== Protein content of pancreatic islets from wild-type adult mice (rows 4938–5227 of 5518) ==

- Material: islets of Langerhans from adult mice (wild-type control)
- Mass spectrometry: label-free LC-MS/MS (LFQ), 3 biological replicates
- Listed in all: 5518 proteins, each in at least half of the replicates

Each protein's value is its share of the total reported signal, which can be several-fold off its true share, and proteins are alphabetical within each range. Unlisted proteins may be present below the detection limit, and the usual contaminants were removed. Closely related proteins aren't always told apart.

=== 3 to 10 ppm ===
- Abca2 – ATP-binding cassette sub-family A member 2 [P41234]
- Abca3 – Phospholipid-transporting ATPase ABCA3 [Q8R420]
- Acsm3 – Acyl-coenzyme A synthetase ACSM3, mitochondrial [Q3UNX5]
- Adck5 – Uncharacterized aarF domain-containing protein kinase 5 [Q80V03]
- Akt3 – RAC-gamma serine/threonine-protein kinase [Q9WUA6]
- Alg6 – Dolichyl pyrophosphate Man9GlcNAc2 alpha-1,3-glucosyltransferase [Q3TAE8]
- App – Amyloid-beta precursor protein [P12023]
- Arhgef10 – Rho guanine nucleotide exchange factor 10 [Q8C033]
- Arhgef11 – Rho guanine nucleotide exchange factor 11 [Q68FM7]
- Arl2 – ADP-ribosylation factor-like protein 2 [Q9D0J4]
- Atpaf2 – ATP synthase mitochondrial F1 complex assembly factor 2 [Q91YY4]
- Bcl2l1 – Bcl-2-like protein 1 [Q64373]
- Bloc1s4 – Biogenesis of lysosome-related organelles complex 1 subunit 4 [Q8VED2]
- Brap – BRCA1-associated protein [Q99MP8]
- Brd7 – Bromodomain-containing protein 7 [O88665]
- Camsap2 – Calmodulin-regulated spectrin-associated protein 2 [Q8C1B1]
- Capn5 – Calpain-5 [O08688]
- Carnmt1 – Carnosine N-methyltransferase [Q80UY1]
- Casp3 – Caspase-3 [P70677]
- Casp7 – Caspase-7 [P97864]
- Cblb – E3 ubiquitin-protein ligase CBL-B [Q3TTA7]
- Cdcp1 – CUB domain-containing protein 1 [Q5U462]
- Chchd5 – Coiled-coil-helix-coiled-coil-helix domain-containing protein 5 [Q9CQP3]
- Cldnd1 – Claudin domain-containing protein 1 [Q9CQX5]
- Cmc2 – COX assembly mitochondrial protein 2 homolog [Q8K199]
- Cmss1 – Protein CMSS1 [Q9CZT6]
- Cnot6l – CCR4-NOT transcription complex subunit 6-like [Q8VEG6]
- Cntfr – Ciliary neurotrophic factor receptor subunit alpha [O88507]
- Coprs – Coordinator of PRMT5 and differentiation stimulator [Q9CQ13]
- Crbn – Protein cereblon [Q8C7D2]
- Cyp4f13 – Cytochrome P450 CYP4F13 [Q99N19]
- Dcakd – Dephospho-CoA kinase domain-containing protein [Q8BHC4]
- Ddx56 – Probable ATP-dependent RNA helicase DDX56 [Q9D0R4]
- Dera – Deoxyribose-phosphate aldolase [Q91YP3]
- Dgkz – Diacylglycerol kinase zeta [Q80UP3]
- Dlg3 – Disks large homolog 3 [P70175]
- Dock8 – Dedicator of cytokinesis protein 8 [Q8C147]
- Dusp12 – Dual specificity protein phosphatase 12 [Q9D0T2]
- Dym – Dymeclin [Q8CHY3]
- Eif4ebp1 – Eukaryotic translation initiation factor 4E-binding protein 1 [Q60876]
- Eif4enif1 – Eukaryotic translation initiation factor 4E transporter [Q9EST3]
- Enpp6 – Glycerophosphocholine cholinephosphodiesterase ENPP6 [Q8BGN3]
- Epb41l4b – Band 4.1-like protein 4B [Q9JMC8]
- Eps8 – Epidermal growth factor receptor kinase substrate 8 [Q08509]
- Exd2 – Exonuclease 3'-5' domain-containing protein 2 [Q8VEG4]
- Exosc8 – Exosome complex component RRP43 [Q9D753]
- Fbp2 – Fructose-1,6-bisphosphatase isozyme 2 [P70695]
- Fcer1g – High affinity immunoglobulin epsilon receptor subunit gamma [P20491]
- Fez2 – Fasciculation and elongation protein zeta-2 [Q6TYB5]
- Fkbpl – FK506-binding protein-like [O35450]
- Fmnl3 – Formin-like protein 3 [Q6ZPF4]
- Fryl – FRY like transcription coactivator [F8VQ05]
- Gab1 – GRB2-associated-binding protein 1 [Q9QYY0]
- Galt – Galactose-1-phosphate uridylyltransferase [Q03249]
- Gbp3 – Guanylate-binding protein 3 [Q61107]
- Gemin2 – Gem-associated protein 2 [Q9CQQ4]
- Glb1l2 – Beta-galactosidase-1-like protein 2 [Q3UPY5]
- Grtp1 – Growth hormone-regulated TBC protein 1 [Q9D3N8]
- Gtf3c5 – General transcription factor 3C polypeptide 5 [Q8R2T8]
- Guf1 – Translation factor Guf1, mitochondrial [Q8C3X4]
- Hdac5 – Histone deacetylase 5 [Q9Z2V6]
- Herc1 – HECT-type E3 ubiquitin transferase [E9PZP8]
- Hpf1 – Histone PARylation factor 1 [Q8CFE2]
- Ift81 – Intraflagellar transport protein 81 homolog [O35594]
- Igfbp5 – Insulin-like growth factor-binding protein 5 [Q07079]
- Ildr1 – Immunoglobulin-like domain-containing receptor 1 [Q8CBR1]
- Jakmip1 – Janus kinase and microtubule-interacting protein 1 [Q8BVL9]
- Kdm3b – Lysine-specific demethylase 3B [Q6ZPY7]
- Khk – Ketohexokinase [P97328]
- Klhl22 – Kelch-like protein 22 [Q99JN2]
- Lactb – Serine beta-lactamase-like protein LACTB, mitochondrial [Q9EP89]
- Letmd1 – LETM1 domain-containing protein 1 [Q924L1]
- Limd2 – LIM domain-containing protein 2 [Q8BGB5]
- Lipa – Lysosomal acid lipase/cholesteryl ester hydrolase [Q9Z0M5]
- Lipo2 – Lipase [D3YY49]
- Lrch4 – Leucine-rich repeat and calponin homology domain-containing protein 4 [Q921G6]
- Map3k2 – Mitogen-activated protein kinase kinase kinase 2 [Q61083]
- Map4k4/Tnik – Mitogen-activated protein kinase kinase kinase kinase 4 [P97820]
- Map4k5 – Mitogen-activated protein kinase kinase kinase kinase 5 [Q8BPM2]
- Med16 – Mediator of RNA polymerase II transcription subunit 16 [Q6PGF3]
- Med30 – Mediator of RNA polymerase II transcription subunit 30 [Q9CQI9]
- Minpp1 – Multiple inositol polyphosphate phosphatase 1 [Q9Z2L6]
- Mmtag2 – Multiple myeloma tumor-associated protein 2 homolog [Q99LX5]
- Mndal – Myeloid cell nuclear differentiation antigen-like protein [D0QMC3]
- Mroh1 – Maestro heat-like repeat-containing protein family member 1 [E0CZ22]
- Mrpl45 – Large ribosomal subunit protein mL45 [Q9D0Q7]
- Mrps14 – Small ribosomal subunit protein uS14m [Q9CR88]
- Msrb3 – Methionine-R-sulfoxide reductase B3, mitochondrial [Q8BU85]
- Mtg1 – Mitochondrial ribosome-associated GTPase 1 [Q8R2R6]
- Mtm1 – Myotubularin [Q9Z2C5]
- Mtmr12 – Myotubularin-related protein 12 [Q80TA6]
- Mtnd5 – NADH-ubiquinone oxidoreductase chain 5 [P03921]
- Naa38 – N-alpha-acetyltransferase 38, NatC auxiliary subunit [Q9D2U5]
- Naaa – N-acylethanolamine-hydrolyzing acid amidase [Q9D7V9]
- Nacc1 – Nucleus accumbens-associated protein 1 [Q7TSZ8]
- Nbl1 – Neuroblastoma suppressor of tumorigenicity 1 [Q61477]
- Nebl – LIM zinc-binding domain-containing Nebulette [Q9DC07]
- Negr1 – Neuronal growth regulator 1 [Q80Z24]
- Nfic – Nuclear factor 1 C-type [P70255]
- Nkx2-2/Nkx2-3 – Homeobox protein Nkx-2.2 [P42586]
- Nmd3 – 60S ribosomal export protein NMD3 [Q99L48]
- Nol6 – Nucleolar protein 6 [Q8R5K4]
- Nop9 – Nucleolar protein 9 [Q8BMC4]
- Npl – N-acetylneuraminate lyase [Q9DCJ9]
- Nr2c2 – Nuclear receptor subfamily 2 group C member 2 [P49117]
- Ntpcr – Cancer-related nucleoside-triphosphatase homolog [Q9CQA9]
- Nudt7 – Peroxisomal coenzyme A diphosphatase NUDT7 [Q99P30]
- Nudt9 – ADP-ribose pyrophosphatase, mitochondrial [Q8BVU5]
- Pacc1 – Proton-activated chloride channel [Q9D771]
- Parp12 – Protein mono-ADP-ribosyltransferase PARP12 [Q8BZ20]
- Pbx2/Pbx3 – Pre-B-cell leukemia transcription factor 2 [O35984]
- Pcf11 – Pre-mRNA cleavage complex 2 protein Pcf11 [G3X9Z4]
- Phldb1 – Pleckstrin homology-like domain family B member 1 [Q6PDH0]
- Pik3ap1 – Phosphoinositide 3-kinase adapter protein 1 [Q9EQ32]
- Pisd – Phosphatidylserine decarboxylase proenzyme, mitochondrial [Q8BSF4]
- Poglut3 – Protein O-glucosyltransferase 3 [G5E897]
- Polb – DNA polymerase beta [Q8K409]
- Ppp1r14b – Protein phosphatase 1 regulatory subunit 14B [Q62084]
- Ppp1r37 – Protein phosphatase 1 regulatory subunit 37 [Q8BKR5]
- Ppp1r3f – Protein phosphatase 1 regulatory subunit 3F [Q9JIG4]
- Ppp2r2d – Serine/threonine-protein phosphatase 2A 55 kDa regulatory subunit B delta isoform [Q925E7]
- Pus1 – Pseudouridylate synthase 1 homolog [Q9WU56]
- Q9D937 – Uncharacterized protein C11orf98 homolog
- Rbm12b2/Rbm12b1 – RNA-binding protein 12B-B [Q66JV4]
- Retreg2 – Reticulophagy regulator 2 [Q6NS82]
- Rhob – Rho-related GTP-binding protein RhoB [P62746]
- Riox1 – Ribosomal oxygenase 1 [Q9JJF3]
- Rrp15 – RRP15-like protein [Q9CYX7]
- Rrp8 – Ribosomal RNA-processing protein 8 [Q9DB85]
- Rsrc1 – Serine/Arginine-related protein 53 [Q9DBU6]
- Sdad1 – Protein SDA1 homolog [Q80UZ2]
- Sdcbp – Syntenin-1 [O08992]
- Shroom3 – Protein Shroom3 [Q9QXN0]
- Slc1a5 – Neutral amino acid transporter B(0) [P51912]
- Slc25a15 – Mitochondrial ornithine transporter 1 [Q9WVD5]
- Slc25a35 – Solute carrier family 25 member 35 [Q5SWT3]
- Slc25a53 – Solute carrier family 25, member 53 [E9PZF7]
- Slc30a9 – Proton-coupled zinc antiporter SLC30A9, mitochondrial [Q5IRJ6]
- Slu7 – Pre-mRNA-splicing factor SLU7 [Q8BHJ9]
- Slx9 – Ribosome biogenesis protein SLX9 homolog [P58468]
- Smarcd1 – SWI/SNF-related matrix-associated actin-dependent regulator of chromatin subfamily D member 1 [Q61466]
- Smoc1 – SPARC-related modular calcium-binding protein 1 [Q8BLY1]
- Smpd3 – Sphingomyelin phosphodiesterase 3 [Q9JJY3]
- Smtn – Smoothelin [Q921U8]
- Stard3 – StAR-related lipid transfer protein 3 [Q61542]
- Stat2 – Signal transducer and activator of transcription 2 [Q9WVL2]
- Stbd1 – Starch-binding domain-containing protein 1 [Q8C7E7]
- Steap4 – Metalloreductase STEAP4 [Q923B6]
- Sumf2 – Inactive C-alpha-formylglycine-generating enzyme 2 [Q8BPG6]
- Syk – Tyrosine-protein kinase SYK [P48025]
- Taf4 – TATA-box binding protein associated factor 4 [E9QAP7]
- Taf9/Taf9b – Transcription initiation factor TFIID subunit 9 [Q8VI33]
- Taok2 – Serine/threonine-protein kinase TAO2 [Q6ZQ29]
- Tgfbrap1 – Transforming growth factor-beta receptor-associated protein 1 [Q3UR70]
- Them6 – Protein THEM6 [Q80ZW2]
- Timmdc1 – Complex I assembly factor TIMMDC1, mitochondrial [Q8BUY5]
- Tmem120a – Transmembrane protein 120A [Q8C1E7]
- Tmem176b – Transmembrane protein 176B [Q9R1Q6]
- Tmub2 – Transmembrane and ubiquitin-like domain-containing protein 2 [Q3V209]
- Tnip1 – TNFAIP3-interacting protein 1 [Q9WUU8]
- Tnr – Tenascin-R [Q8BYI9]
- Trappc10 – Trafficking protein particle complex subunit 10 [Q3TLI0]
- Trim33 – E3 ubiquitin-protein ligase TRIM33 [Q99PP7]
- Tsc22d3 – TSC22 domain family protein 3 [Q9Z2S7]
- Tspan15 – Tetraspanin-15 [F7BWT7]
- Uba7 – Ubiquitin-like modifier-activating enzyme 7 [Q9DBK7]
- Uck2 – Uridine-cytidine kinase 2 [Q99PM9]
- Unk – RING finger protein unkempt homolog [Q8BL48]
- Uxt – Protein UXT [Q9WTZ0]
- Vps41 – Vacuolar protein sorting-associated protein 41 homolog [Q5KU39]
- Wapl – Wings apart-like protein homolog [Q65Z40]
- Wdfy4 – WD repeat- and FYVE domain-containing protein 4 [E9Q2M9]
- Wdr77 – Methylosome protein WDR77 [Q99J09]
- Wdsub1 – WD repeat, SAM and U-box domain-containing protein 1 [Q9D0I6]
- Xpc – DNA repair protein complementing XP-C cells homolog [P51612]
- Zbtb20 – Zinc finger and BTB domain-containing protein 20 [Q8K0L9]
- Zdhhc2 – Palmitoyltransferase ZDHHC2 [P59267]
- Zswim8 – Zinc finger SWIM domain-containing protein 8 [Q3UHH1]

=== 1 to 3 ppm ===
- 2410002F23Rik – RIKEN cDNA 2410002F23 gene [Q3TE80]
- Acad12 – Acyl-Coenzyme A dehydrogenase family, member 12 [D3Z7X0]
- Ahdc1 – Transcription factor Gibbin [Q6PAL7]
- Aldh3b1/Aldh3b2 – Aldehyde dehydrogenase family 3 member B1 [Q80VQ0]
- Ambp – Protein AMBP [Q07456]
- Arg2 – Arginase-2, mitochondrial [O08691]
- Arhgap6 – Rho GTPase-activating protein 6 [O54834]
- Arhgef18 – Rho guanine nucleotide exchange factor 18 [Q6P9R4]
- Arih2 – E3 ubiquitin-protein ligase ARIH2 [Q9Z1K6]
- Armc9 – LisH domain-containing protein ARMC9 [Q9D2I5]
- Bbs1 – BBSome complex member BBS1 [Q3V3N7]
- Bbs9 – Protein PTHB1 [Q811G0]
- Blzf1 – Golgin-45 [Q8R2X8]
- Brat1 – Integrator complex assembly factor BRAT1 [Q8C3R1]
- Bri3bp – BRI3-binding protein [Q8BXV2]
- C2cd5 – C2 domain-containing protein 5 [Q7TPS5]
- Camkmt – Calmodulin-lysine N-methyltransferase [Q3U2J5]
- Cars2 – Probable cysteine--tRNA ligase, mitochondrial [Q8BYM8]
- Cebpz – CCAAT/enhancer-binding protein zeta [P53569]
- Clmn – Calmin [Q8C5W0]
- Col14a1 – Collagen alpha-1(XIV) chain [Q80X19]
- Cxcl10 – C-X-C motif chemokine 10 [P17515]
- Cyp51a1 – Lanosterol 14-alpha demethylase [Q8K0C4]
- Dbh – Dopamine beta-hydroxylase [Q64237]
- Dclk1 – Serine/threonine-protein kinase DCLK1 [Q9JLM8]
- Derl2 – Derlin-2 [Q8BNI4]
- Dhx57 – Putative ATP-dependent RNA helicase DHX57 [Q6P5D3]
- Dmap1 – DNA methyltransferase 1-associated protein 1 [Q9JI44]
- Dnph1 – 5-hydroxymethyl-dUMP N-hydrolase [Q80VJ3]
- Dop1a – Protein DOP1A [Q8BL99]
- Dync2li1 – Cytoplasmic dynein 2 light intermediate chain 1 [Q8K0T2]
- Eef1akmt4-Ece2/Ece2 – EEF1AKMT4-ECE2 readthrough transcript protein [P0DPD9]
- Elmod2 – ELMO domain-containing protein 2 [Q8BGF6]
- Erg – Transcriptional regulator ERG [P81270]
- Exosc9 – Exosome complex component RRP45 [Q9JHI7]
- Fam221a – Protein FAM221A [Q8C790]
- Fam98c – Family with sequence similarity 98, member C [E9PYD1]
- Fbxo4 – F-box only protein 4 [Q8CHQ0]
- Fgg – Fibrinogen gamma chain [Q8VCM7]
- Fnbp4 – Formin-binding protein 4 [Q6ZQ03]
- Gfap – Glial fibrillary acidic protein [P03995]
- Gnai1 – Guanine nucleotide-binding protein G(i) subunit alpha-1 [B2RSH2]
- Gpatch11 – G patch domain-containing protein 11 [Q3UFS4]
- Gprc5c – G-protein coupled receptor family C group 5 member C [Q8K3J9]
- Gpt – Alanine aminotransferase 1 [Q8QZR5]
- Grb10 – Growth factor receptor-bound protein 10 [Q60760]
- Grk3 – G protein-coupled receptor kinase 3 [Q3UYH7]
- Gsdmd – Gasdermin-D [Q9D8T2]
- Hsd11b1 – 11-beta-hydroxysteroid dehydrogenase 1 [P50172]
- Hspg2 – Basement membrane-specific heparan sulfate proteoglycan core protein [Q05793]
- Ift56 – Intraflagellar transport protein 56 [Q8BS45]
- Ints8 – Integrator complex subunit 8 [Q80V86]
- Iqsec1/Iqsec2 – IQ motif and SEC7 domain-containing protein 1 [Q8R0S2]
- Itga7 – Integrin alpha-7 [Q61738]
- Kcnj11 – ATP-sensitive inward rectifier potassium channel 11 [Q61743]
- Klhdc7a – Kelch domain-containing protein 7A [A2APT9]
- Ldb3 – LIM domain-binding protein 3 [Q9JKS4]
- Loxl2 – Lysyl oxidase homolog 2 [P58022]
- Mcm6 – DNA replication licensing factor MCM6 [P97311]
- Med22 – Mediator of RNA polymerase II transcription subunit 22 [Q62276]
- Med6 – Mediator of RNA polymerase II transcription subunit 6 [Q921D4]
- Mef2d – Myocyte-specific enhancer factor 2D [Q63943]
- Mkrn2 – E3 ubiquitin-protein ligase makorin-2 [Q9ERV1]
- Mmgt1 – ER membrane protein complex subunit 5 [Q8K273]
- Mpeg1 – Macrophage-expressed gene 1 protein [A1L314]
- Mrpl23 – Large ribosomal subunit protein uL23m [O35972]
- Msto1 – Protein misato homolog 1 [Q2YDW2]
- Naa16 – N-alpha-acetyltransferase 16, NatA auxiliary subunit [Q9DBB4]
- Nfib – Nuclear factor 1 B-type [P97863]
- Ngdn – Neuroguidin [Q9DB96]
- Pacsin3 – Protein kinase C and casein kinase II substrate protein 3 [Q99JB8]
- Pald1 – Paladin [P70261]
- Pcid2 – PCI domain-containing protein 2 [Q8BFV2]
- Pdcd2 – Programmed cell death protein 2 [P46718]
- Pdlim2 – PDZ and LIM domain protein 2 [Q8R1G6]
- Pdp1 – [Pyruvate dehydrogenase [acetyl-transferring]]-phosphatase 1, mitochondrial [Q3UV70]
- Pex5l – PEX5-related protein [Q8C437]
- Phaf1 – Phagosome assembly factor 1 [Q922R1]
- Phf10 – PHD finger protein 10 [Q9D8M7]
- Plpp6 – Polyisoprenoid diphosphate/phosphate phosphohydrolase PLPP6 [Q9D4F2]
- Polr2g – DNA-directed RNA polymerase II subunit RPB7 [P62488]
- Pou2f1 – POU domain, class 2, transcription factor 1 [P25425]
- Ppil2 – RING-type E3 ubiquitin-protein ligase PPIL2 [Q9D787]
- Pptc7 – Protein phosphatase PTC7 homolog [Q6NVE9]
- Prpf39 – Pre-mRNA-processing factor 39 [Q8K2Z2]
- Ptbp2 – Polypyrimidine tract-binding protein 2 [Q91Z31]
- Ptpra – Receptor-type tyrosine-protein phosphatase alpha [P18052]
- Rab32 – Ras-related protein Rab-32 [Q9CZE3]
- Rasal2 – RAS protein activator like 2 [E9PW37]
- Rem2 – GTP-binding protein REM 2 [Q8VEL9]
- Rgl3 – Ral guanine nucleotide dissociation stimulator-like 3 [Q3UYI5]
- Ring1 – E3 ubiquitin-protein ligase RING1 [O35730]
- Rps19bp1 – Active regulator of SIRT1 [Q8C6B9]
- Rrp7a – Ribosomal RNA-processing protein 7 homolog A [Q9D1C9]
- Sfswap – Splicing factor, suppressor of white-apricot homolog [Q3USH5]
- Slc25a40 – Mitochondrial glutathione transporter SLC25A40 [Q8BGP6]
- Slc30a1 – Proton-coupled zinc antiporter SLC30A1 [Q60738]
- Spa17 – Sperm surface protein Sp17 [Q62252]
- St3gal4 – CMP-N-acetylneuraminate-beta-galactosamide-alpha-2,3-sialyltransferase 4 [Q91Y74]
- Steep1 – STING ER exit protein [Q8VDP2]
- Taf7 – Transcription initiation factor TFIID subunit 7 [Q9R1C0]
- Tbc1d20 – TBC1 domain family member 20 [Q9D9I4]
- Tfrc – Transferrin receptor protein 1 [Q62351]
- Trim65 – E3 ubiquitin-protein ligase TRIM65 [Q8BFW4]
- Txlng – Gamma-taxilin [Q8BHN1]
- Ubl3 – Ubiquitin-like protein 3 [Q9Z2M6]
- Usp34 – Ubiquitin carboxyl-terminal hydrolase 34 [Q6ZQ93]
- Utp14a – U3 small nucleolar RNA-associated protein 14 homolog A [Q640M1]
- Vps39 – Vam6/Vps39-like protein [Q8R5L3]
- Wnt4 – Protein Wnt-4 [P22724]
- Zmat2 – Zinc finger matrin-type protein 2 [Q9CPW7]
- Zmym4 – Zinc finger MYM-type protein 4 [A2A791]